# Mus musculus Selenbp1 – Methanethiol oxidase [P17563]

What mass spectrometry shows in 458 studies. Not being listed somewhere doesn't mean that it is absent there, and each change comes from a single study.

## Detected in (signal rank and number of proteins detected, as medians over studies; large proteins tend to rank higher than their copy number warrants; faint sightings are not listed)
alveolar type 2 cells | rank 16 of 3700 (1 study)
lung | rank 23 of 6600 (11 studies, middle half 12 to 29)
hepatocytes | rank 22 of 4900 (4 studies, 20 to 930)
nucleus pulposus | rank 53 of 4300 (1 study)
bronchoalveolar lavage fluid | rank 38 of 1900 (2 studies, 8 to 68)
large intestine | rank 83 of 7300 (1 study)
saliva | rank 57 of 2700 (1 study)
colon | rank 90 of 4800 (7 studies, 34 to 1600)
kidney | rank 110 of 5800 (20 studies, middle half 58 to 340)
kidney tubules | rank 120 of 6100 (2 studies, 110 to 130)
left atrium | rank 140 of 5300 (2 studies, 120 to 150)
right atrium | rank 140 of 5500 (2 studies, 130 to 150)
subcutaneous white adipose tissue | rank 160 of 5900 (2 studies, 130 to 200)
gonadal adipose tissue | rank 170 of 6400 (1 study)
pulmonary artery smooth muscle cells | rank 100 of 2200 (1 study)
reticulocytes | rank 100 of 2000 (1 study)
kidney (Mus musculus with Mouse kidney parvovirus) | rank 110 of 2100 (1 study)
glomeruli | rank 260 of 9700 (1 study)
intestinal epithelial cells | rank 260 of 7300 (1 study)
feces (microbial community with Mus musculus) | rank 69 of 530 (2 studies, 34 to 100)
lacrimal gland | rank 120 of 1500 (1 study)
colon (Mus musculus with Citrobacter rodentium) | rank 210 of 4700 (1 study)
sublingual gland | rank 200 of 3900 (1 study)
pancreas | rank 280 of 7000 (3 studies, 250 to 420)
cardiomyocytes | rank 220 of 3900 (2 studies, 200 to 240)
right ventricle | rank 250 of 4800 (4 studies, 200 to 440)
colon epithelial cells | rank 300 of 6800 (3 studies, 52 to 950)
left ventricle | rank 270 of 4800 (5 studies, 210 to 500)
epididymal white adipose tissue | rank 280 of 5300 (2 studies, 140 to 430)
heart | rank 240 of 3700 (23 studies, middle half 220 to 370)
gonadal white adipose tissue | rank 130 of 1000 (1 study)
colon epithelium (Mus musculus with Citrobacter rodentium) | rank 330 of 6300 (1 study)
liver | rank 280 of 4300 (91 studies, middle half 110 to 510)
spleen | rank 400 of 7800 (8 studies, middle half 360 to 2300)
pancreatic epithelial cells | rank 340 of 5400 (1 study)
heart left ventricle | rank 330 of 5000 (3 studies, 170 to 460)
peripheral nerve | rank 260 of 2900 (1 study)
thoracic aorta | rank 310 of 4400 (2 studies, 310 to 320)
soleus muscle | rank 280 of 3300 (6 studies, 180 to 410)
subcutaneous adipose tissue | rank 400 of 6200 (2 studies, 100 to 690)
kidney cortex | rank 210 of 1700 (1 study)
jejunum | rank 350 of 4500 (4 studies, 190 to 1500)
kidney glomerulus | rank 510 of 8800 (1 study)
visceral adipose tissue | rank 450 of 6300 (2 studies, 59 to 840)
feces | rank 130 of 560 (2 studies, 37 to 230)
aorta | rank 310 of 2800 (6 studies, 210 to 600)
adipose tissue | rank 480 of 6500 (1 study)
blood plasma (Mus musculus with Candida albicans) | rank 130 of 450 (1 study)
cecal contents (microbial community with Mus musculus) | rank 270 of 1800 (1 study)
stomach | rank 550 of 7700 (3 studies, 330 to 570)
testis | rank 560 of 7800 (4 studies, 430 to 1200)
submandibular gland | rank 400 of 3900 (1 study)
brown adipose tissue | rank 470 of 5300 (6 studies, 210 to 1500)
muscle-tendon junction | rank 380 of 3400 (1 study)
blood myeloid cells | rank 500 of 6000 (1 study)
bone marrow | rank 610 of 7600 (2 studies, 560 to 650)
skin | rank 500 of 5100 (2 studies, 450 to 550)
retina | rank 480 of 4500 (9 studies, middle half 440 to 570)
diaphragm | rank 570 of 6100 (1 study)
pancreatic cancer organoids | rank 520 of 5100 (1 study)
AML12 cells | rank 480 of 4100 (1 study)
sciatic nerve | rank 490 of 3900 (4 studies, 360 to 1100)
ovary | rank 660 of 6900 (2 studies, 440 to 870)
cortical thymic epithelial cells | rank 450 of 2900 (1 study)
aortic arch | rank 370 of 1900 (2 studies, 270 to 460)
extensor digitorum longus muscle | rank 480 of 3400 (2 studies, 450 to 520)
small intestine | rank 660 of 6000 (2 studies, 550 to 780)
glomerulus | rank 630 of 5200 (4 studies, 88 to 1000)
skeletal muscle | rank 510 of 3500 (14 studies, middle half 420 to 1300)
hematopoietic stem cells | rank 350 of 1500 (3 studies, 120 to 650)
astrocytes | rank 740 of 6800 (2 studies, 460 to 1000)
mini-oocytes | rank 700 of 6000 (1 study)
intestine | rank 800 of 7800 (2 studies, 350 to 1300)
immortalized macrophages | rank 640 of 4900 (1 study)
muscle | rank 540 of 3500 (3 studies, 220 to 640)
brain interstitial fluid | rank 210 of 510 (1 study)
urine | rank 230 of 600 (4 studies, 120 to 520)
gonadal white adipocytes | rank 820 of 7600 (1 study)
paw skin | rank 830 of 6900 (2 studies, 720 to 940)
intestinal crypts | rank 630 of 3800 (2 studies, 160 to 1100)
cerebrospinal fluid | rank 450 of 1900 (3 studies, 240 to 610)
T cells | rank 890 of 7400 (1 study)
seminal vesicle | rank 260 of 560 (1 study)
pelvis | rank 870 of 6100 (1 study)
forearm bone | rank 900 of 6400 (1 study)
cornea | rank 390 of 1100 (1 study)
small mesenteric artery | rank 380 of 1100 (1 study)
lineage-negative bone marrow cells | rank 740 of 4000 (1 study)
gastrocnemius muscle | rank 650 of 3100 (6 studies, 460 to 1200)
ascites | rank 460 of 1500 (2 studies, 450 to 470)
midbrain | rank 880 of 5100 (1 study)
Th2 cells | rank 1000 of 7100 (1 study)
fetal liver HSPCs | rank 770 of 3800 (1 study)
thymus | rank 1100 of 7900 (2 studies, 840 to 1400)
femur | rank 780 of 3700 (2 studies, 600 to 960)
liver sinusoidal endothelial cells | rank 1000 of 6500 (1 study)
tendon | rank 710 of 3000 (2 studies, 210 to 1200)
hypothalamus | rank 1000 of 6300 (5 studies, 400 to 1800)
blood plasma | rank 420 of 1000 (6 studies, 290 to 650)
calvaria | rank 900 of 4600 (1 study)
prostate | rank 740 of 3100 (2 studies, 720 to 760)
lung endothelial cells | rank 420 of 900 (1 study)
mammary xenograft tumor (Homo sapiens with Mus musculus) | rank 1300 of 8100 (1 study)
LSK hematopoietic stem and progenitor cells | rank 560 of 1500 (1 study)
flexor digitorum brevis muscle | rank 580 of 1700 (1 study)
dorsal root ganglion macrophages | rank 640 of 1900 (1 study)
spinal cord | rank 1100 of 5400 (2 studies, 810 to 1400)
blood serum | rank 470 of 950 (2 studies, 420 to 520)
tibialis anterior muscle | rank 690 of 2000 (3 studies, 370 to 740)
Paneth cells (Mus musculus with Salmonella enterica) | rank 1100 of 4600 (1 study)
tear fluid | rank 570 of 1300 (2 studies, 510 to 620)
superior mesenteric artery | rank 830 of 2400 (1 study)
cytotoxic T cells | rank 1400 of 6700 (4 studies, 560 to 2300)
Paneth cells | rank 1100 of 4600 (1 study)
Th17 cells | rank 1200 of 4600 (2 studies, 910 to 1400)
neuroblastoma tumor | rank 1600 of 8200 (2 studies, 950 to 2200)
microglia | rank 1400 of 6300 (7 studies, 940 to 2200)
immortalized bone marrow-derived macrophages | rank 1300 of 5400 (2 studies, 580 to 2000)
mast cells | rank 1400 of 6600 (1 study)
middle cerebral artery | rank 580 of 1100 (1 study)
leukemia stem cells | rank 1400 of 6100 (2 studies, 600 to 2200)
quadriceps muscle | rank 1200 of 4200 (2 studies, 970 to 1400)
bone marrow inflammatory monocytes | rank 1500 of 6700 (1 study)
thalamus | rank 1700 of 8800 (1 study)
prefrontal cortex | rank 1400 of 5500 (2 studies, 1200 to 1600)
corpus callosum | rank 1400 of 5100 (2 studies, 920 to 1900)
Ba/F3 cells | rank 1100 of 2900 (1 study)
brain | rank 1500 of 5900 (21 studies, middle half 1300 to 2200)
hippocampus | rank 1400 of 4900 (26 studies, middle half 1100 to 2000)
cerebral cortex | rank 1600 of 6300 (5 studies, 270 to 2600)
intestinal smooth muscle | rank 660 of 960 (1 study)
lens fiber cells | rank 1000 of 2300 (1 study)
rod photoreceptors | rank 730 of 1100 (1 study)
sperm | rank 1500 of 4600 (2 studies, 1400 to 1700)
BMA3.1A7 cells | rank 1700 of 5500 (1 study)
blood basophils | rank 1400 of 3700 (1 study)
striatum | rank 1900 of 6500 (5 studies, 950 to 3400)
BV-2 cells | rank 1800 of 6200 (3 studies, 1700 to 2700)
liver endothelial cells | rank 1500 of 4100 (1 study)
small intestine epithelium | rank 1500 of 4200 (2 studies, 1300 to 1800)
RAW264.7 cells | rank 1700 of 5100 (4 studies, 250 to 3200)
brainstem | rank 1700 of 5000 (2 studies, 1500 to 1900)
nucleus accumbens | rank 1800 of 5400 (1 study)
cerebellum | rank 1900 of 6300 (6 studies, 1100 to 3500)
gastric epithelial cells | rank 1600 of 4400 (1 study)
bone marrow-derived macrophages | rank 1900 of 6200 (8 studies, middle half 1400 to 2200)
cultured microglia | rank 2100 of 7000 (1 study)
pancreatic islets | rank 2200 of 7200 (2 studies, 1800 to 2500)
dorsal root ganglion | rank 2100 of 6600 (2 studies, 1700 to 2600)
spinal cord macrophages | rank 2500 of 8400 (1 study)
lens | rank 1600 of 3100 (2 studies, 1500 to 1700)
anterior presomitic mesoderm | rank 2600 of 7500 (1 study)
posterior presomitic mesoderm | rank 2700 of 7400 (1 study)
B16-F10 cells | rank 2700 of 7400 (1 study)
Hoxb8-FL cells | rank 1600 of 2600 (1 study)
pancreatic cancer cells | rank 2700 of 7100 (1 study)
lung adenocarcinoma cells | rank 2400 of 5500 (1 study)
CD4+ T cells | rank 2900 of 7500 (2 studies, 1500 to 4300)
somites | rank 2900 of 7500 (1 study)
IMG microglial cells | rank 3000 of 7700 (2 studies, 2900 to 3100)
γδT17 cells | rank 2700 of 6100 (1 study)
embryo head | rank 3200 of 7400 (1 study)
cortical neurons | rank 3100 of 6900 (1 study)
B cells | rank 3200 of 7000 (2 studies, 2900 to 3400)
cortical GFP-negative cells | rank 2600 of 4700 (1 study)
olfactory bulb | rank 2700 of 4800 (2 studies, 1000 to 4300)
ML-1 cells | rank 3300 of 7100 (1 study)
macrophages | rank 2900 of 5500 (2 studies, 2700 to 3100)
cardiac outflow tract | rank 3400 of 6200 (1 study)
Hepa 1-6 cells | rank 3900 of 7800 (1 study)
frontal cortex | rank 3300 of 5400 (2 studies, 2600 to 4100)
hippocampal graft (Homo sapiens with Mus musculus) | rank 4200 of 7600 (1 study)
CGR8 cells | rank 3800 of 6000 (1 study)
hippocampal neurons | rank 5400 of 8000 (1 study)

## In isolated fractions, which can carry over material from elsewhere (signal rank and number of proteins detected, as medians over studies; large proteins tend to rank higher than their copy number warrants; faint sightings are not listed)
liver, cytoplasm | rank 49 of 6600 (1 study)
feces, extracellular proteins (Mus musculus with microbial community) | rank 38 of 370 (1 study)
lung, extracellular vesicles | rank 110 of 2600 (1 study)
liver, extracellular matrix | rank 160 of 2800 (1 study)
lung, integral membranes | rank 150 of 2200 (1 study)
gonadal white adipocytes, culture medium | rank 330 of 6900 (1 study)
lung, nuclear extract | rank 340 of 7400 (1 study)
liver, membranes | rank 240 of 3500 (1 study)
bone marrow, cytoplasm | rank 500 of 7300 (1 study)
Renca cells, extracellular vesicles | rank 170 of 840 (1 study)
skeletal muscle, cytosol | rank 240 of 1500 (1 study)
heart left ventricle, soluble fraction | rank 390 of 3800 (1 study)
bone marrow neutrophils, neutrophil extracellular traps | rank 490 of 4600 (1 study)
retina photoreceptor segments, photoreceptor segments | rank 440 of 3000 (1 study)
retina outer nuclear layer, outer nuclear layer | rank 460 of 3200 (1 study)
gastrocnemius muscle, soluble fraction | rank 530 of 4300 (1 study)
small intestine, extracellular vesicles | rank 260 of 900 (1 study)
kidney, nuclear extract | rank 750 of 7200 (1 study)
primary hepatocytes, insoluble fraction | rank 420 of 2200 (1 study)
heart, mitochondria | rank 490 of 3000 (1 study)
cancer-associated fibroblasts, culture medium | rank 550 of 3400 (1 study)
brain microvessels, microvascular fragments | rank 910 of 9100 (1 study)
liver, nuclear extract | rank 780 of 6500 (1 study)
hepatocytes, culture medium | rank 380 of 1400 (1 study)
kidney, mitochondria | rank 440 of 1600 (1 study)
bone marrow neutrophils, neutrophil extracellular traps (Mus musculus with SFTS virus) | rank 720 of 4200 (1 study)
kidney, integral membranes | rank 480 of 1700 (1 study)
liver, mitochondria | rank 610 of 2200 (3 studies, 440 to 640)
hippocampus, cytosol | rank 1200 of 7800 (1 study)
pancreas, soluble fraction | rank 890 of 4000 (1 study)
skeletal muscle, soluble fraction | rank 870 of 3100 (1 study)
striatum, synaptosomes | rank 1400 of 7800 (1 study)
cerebral cortex, cytosol | rank 1500 of 8200 (1 study)
brown adipose tissue, mitochondria | rank 1200 of 4300 (1 study)
bone marrow, membranes | rank 2100 of 8500 (1 study)
cerebral cortex, synaptosomes | rank 2400 of 8100 (1 study)

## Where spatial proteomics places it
cytoplasm | liver

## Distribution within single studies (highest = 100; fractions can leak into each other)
lung 100, liver 76, kidney 63, heart 44, down to cerebellum 24
kidney 100, liver 85, brain 17
microglia 100, BV-2 cells 62, cultured microglia 44
kidney 100, liver 85, brain 21
liver 100, lung 66, kidney 42, heart 41, down to brain 3
sciatic nerve 100, paw skin 47, dorsal spinal cord 27, dorsal root ganglion 25
septum 100, tectum 86, striatum 79, cerebellum 71, down to olfactory bulb 42

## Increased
anti-IgM + anti-CD40 + IL-4 (40 h) vs naive [B cells purified from lymph nodes of adult C57BL/6 mice]: 1.5× (n=3)
L-carnitine vs none, both under mTOR inhibitor for 5 days [single pre-implantation mouse embryos]: 2.8× (n=4)
Candida albicans infection vs naive, in wild-type mice [blood plasma of C57BL/6J wild-type mice]: 7.4× (n=6)
yeast infection (72 h) vs naive, in wild-type mice [blood plasma of 8-week-old C57BL/6J wild-type mice]: 7.4× (n=6)
5 days after Trypanosoma brucei brucei infection vs before infection, in control Black mice [blood plasma of C57BL/6 (Black) mice]: 5.4× (n=4)
5 days after Trypanosoma brucei brucei infection vs before infection, in haptoglobin-knockout mice [blood plasma of haptoglobin-knockout mice]: 5.9× (n=4)
4 weeks vs 1 week of age [brain of C57BL/6J mice]: 1.6× (n=9)
Kdm5b knockout pool vs wild type, both with 50 mM ethanol for 24 h [immortalized adult-derived mouse microglial (IMG) cells]: 1.6× (n=3)
4 weeks vs 1 week of age [kidney of C57BL/6J mice]: 3.7× (n=10)
Slc6a6 (TauT) knockout vs wild type [Lin-negative leukemia stem cells sorted from spleens of leukemic mice]: 1.6× (n=5)
Apc/Smad4 intestinal cancer cachexia vs wild-type littermates, females [liver of C57BL/6N-background mice]: 1.6× (n=2)
NPLC0393 vs no NPLC0393, both with CCl4 [liver of male C57BL/6 mice]: 2× (n=3)
4 weeks vs 1 week of age [liver of C57BL/6J mice]: 2.1× (n=10)
hepatocyte Tsc1 knockout vs wild type [livers of adult female mice after 24 h fasting]: 1.4× (n=4)
hepatocyte Tsc1 knockout with RagA GTP vs wild type [livers of adult female mice after 24 h fasting]: 2.1× (n=4)
Neisseria OMVs (50 µg/mL, 24 h) vs PBS [mouse macrophages in culture]: 1.8× (n=3)
beta-cell Vps41 knockout vs floxed control [pancreatic islets of female mice]: 2.2× (n=3)
IL-4 (48 h) vs untreated [mouse RAW264.7 macrophage cell line]: 4.4× (n=3, technical repeats)

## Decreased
Myc knockout vs control [splenic follicular B cells from mice, sorted and activated in culture with anti-IgM and IL-4 for 24 h]: 2.1× (n=3)
angiotensin II infusion vs saline [aorta segments of adult male Apoe-/- mice]: 1.6× (n=48)
high-fat diet vs regular chow diet, 6 months [aorta of Ldlr-deficient mice]: 1.6× (n=4)
activated vs naive [primary B cells from mouse lymph nodes]: 6.9× (n=3)
LPS and IL-4 (24 h) vs naive [CD19+ B cells sorted from lymph nodes of adult C57BL/6 mice]: 2.9× (n=3)
anti-IgM + anti-CD40 (40 h) vs naive [B cells purified from lymph nodes of adult C57BL/6 mice]: 2.6× (n=3)
Compound 27 Elovl1 inhibitor (7 days) vs vehicle [membrane fraction of bone marrow cells from INR leukemic mice co-cultured with bone marrow endothelial cells]: 1.6× (n=3)
LPS (48 h) vs unchallenged, wild type mice [bronchoalveolar lavage fluid of mice]: 5.1×
LPS (48 h) vs unchallenged, mannose receptor knockout mice [bronchoalveolar lavage fluid of mice]: 9.1×
CD3/CD28 activation for 24 h vs non-stimulated, empty vector [primary CD4+ T cells from mice transduced with an empty vector]: 2.4× (n=4)
CD3/CD28 activation for 48 h vs non-stimulated, empty vector [primary CD4+ T cells from mice transduced with an empty vector]: 4.4× (n=4)
CD3/CD28 stimulation for 48 h vs not stimulated, Foxk1 knockout [CD8+ T cells from wild-type mice]: 2.3× (n=4)
DSS colitis vs untreated [FFPE colon tissue of mice]: 4.1× (n=3)
DSS colitis day 10 vs healthy [decellularized extracellular matrix of colon from mice]: 2.8× (n=5)
DSS colitis day 38 vs healthy [decellularized extracellular matrix of colon from mice]: 2.9× (n=5)
wild-type C. rodentium-attached cells (6 dpi) vs uninfected [EpCAM+ colonic epithelial cells sorted from distal colon of C57BL/6 mice]: 7.6× (n=3)
CRM12 C. rodentium-attached cells (6 dpi) vs uninfected [EpCAM+ colonic epithelial cells sorted from distal colon of C57BL/6 mice]: 6× (n=3)
Usp30 knockout vs wild type, IL-2 maintained [in vitro activated cytotoxic T lymphocytes from mouse, maintained in IL-2]: 2.5× (n=4)
Usp30 knockout vs wild type, both restimulated with anti-CD3 for 4.5 h [in vitro activated cytotoxic T lymphocytes from mouse, maintained in IL-2]: 2.4× (n=4)
Usp30 knockout vs wild type, both restimulated with anti-CD3 for 4.5 h plus cycloheximide [in vitro activated cytotoxic T lymphocytes from mouse, maintained in IL-2]: 2.5× (n=4)
Barth syndrome model vs wild type, both given solvent [heart tissue of mice]: 3.9× (n=3)
Rbm20-R636Q homozygous (DCM) vs wild type, both given PBS [hearts of mice]: 1.6× (n=4)
Rbm20 R636Q knock-in vs wild type [NP-40 soluble fraction of left ventricles of 14-17 week old mice]: 1.3× (n=6)
6-AN/Cys@ZIF-8 (24 h) vs untreated [mouse Hepa1-6 hepatoma cells]: 1.7× (n=4)
LPS (24 h) vs untreated, in Kdm5b knockout cells [immortalized adult-derived mouse microglial (IMG) cells]: 1.5× (n=3)
Pam3CSK4 priming then transfected Kdo2-lipid A vs untreated [immortalized bone-marrow-derived macrophages from mice]: 2.3× (n=3)
LPS (6 h) vs untreated [immortalized mouse macrophages (wild type)]: 2.2× (n=3)
LPS (24 h) vs untreated [immortalized mouse macrophages (wild type)]: 2.3× (n=3)
LPS (6 h) vs untreated, in MARCKS knockout cells [immortalized mouse macrophages with CRISPR MARCKS knockout]: 2.5× (n=3)
LPS (24 h) vs untreated, in MARCKS knockout cells [immortalized mouse macrophages with CRISPR MARCKS knockout]: 2.8× (n=3)
wild-type Citrobacter rodentium infection vs uninfected [intestinal epithelial cells isolated from the colon of mice]: 3× (n=2)
AML1-ETO-driven vs MLL-AF9-driven leukemia [leukemia stem cell-enriched GFP+Kit+ bone marrow cells from mice transplanted with LSK cells transduced with an oncogene]: 3.5× (n=4)
DEN-induced tumor vs saline-treated liver [mitochondria isolated from liver of adult C3H/HeJ mice]: 3.3× (n=8)
DEN-induced tumor vs nontumor tissue of DEN-treated mice [mitochondria isolated from liver of adult C3H/HeJ mice]: 1.7× (n=9)
SEKI melanoma xenograft cachexia vs tumour-free controls, males [liver of BALB/c nude mice]: 1.7× (n=2)
CCl4 vs olive oil control [liver of male C57BL/6 mice]: 1.7× (n=3)
MYC-driven hepatocellular carcinoma (MYC on) vs normal liver (MYC off) [liver of LAP-tTA/tetO-MYC mice]: 2.3× (n=9)
HPRT1 DsiRNA lipid nanoparticles vs no lipid nanoparticles, LDLR knockout [liver of mice]: 1.7× (n=3)
advanced NASH (fibrotic) vs normal [liver of mice]: 1.5× (n=8)
liver-specific Lonp1 knockout vs wild type [liver of mice]: 3× (n=3)
bleomycin (21 days) vs PBS, in wild type [lung of adult C57BL/6J mice]: 1.4× (n=3)
IL-4 and IL-33 vs untreated [cultured primary mouse mast cells]: 1.6× (n=4)
Ube2h conditional knockout (Vav1-Cre) vs wild type [sorted blood reticulocytes of mice]: 1.4× (n=3)
Maea conditional knockout (Vav1-Cre) vs wild type [sorted blood reticulocytes of mice]: 1.4× (n=2)
Pkp2 conditional knockout vs control [right ventricle of mice]: 2× (n=5)
skin incision vs sham [skin of mice]: 1.6× (n=3)
imiquimod with vehicle gel vs vehicle gel only [back skin of adult mice]: 1.8× (n=6)
Stat3 S727 mutant vs wild type [in vitro differentiated Th17 T cells from mouse]: 1.9× (n=4)
2 weeks of hormone pellet vs before treatment [urine of mice]: 4.4× (n=8)
high-fat diet vs control diet [visceral white adipose tissue of adult male C57BL/6 mice]: 2.2× (n=6)
5% protein vs 20% protein diet, both high-carbohydrate, wild type [white adipose tissue of mice]: 1.5× (n=4)

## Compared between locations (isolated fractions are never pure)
cTECs vs mTECs [Mus musculus]: 1.6× higher (n=3)
kidney vs brain [Mus musculus]: 5.8× higher (n=2)
kidney vs brain [Mus musculus]: 4.7× higher (n=2)
kidney vs liver, ZT10 [Mus musculus nuclear extract]: 1.9× lower (n=3)
left atrium vs left ventricle [heart tissue of mice]: 1.9× higher (n=3)
liver vs brain [Mus musculus]: 5× higher (n=2)
liver vs brain [Mus musculus]: 4× higher (n=2)
lung vs liver, ZT7 [Mus musculus nuclear extract]: 2× higher (n=3)
nucleus vs cytosol [mouse neural stem cells]: quantified only in cytosol (n=4)
right atrium vs right ventricle [heart tissue of mice]: 1.5× higher (n=3)
exosomes vs parental cell lysate [Mus musculus T-cell blasts]: 26× higher (n=3)
TIS vs parental cell lysate [Mus musculus T-cell blasts]: 11× higher (n=3)